A0A8D0V0K9 (14-3-3 protein epsilon), Sus scrofa

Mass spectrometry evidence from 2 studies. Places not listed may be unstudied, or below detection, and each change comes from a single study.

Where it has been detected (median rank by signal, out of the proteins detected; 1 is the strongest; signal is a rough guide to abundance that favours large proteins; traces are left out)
- heart: no. 540 of 1400 (1 study)
- small intestine submucosa: no. 750 of 1300 (1 study)
- vocal fold: no. 1000 of 1600 (1 study)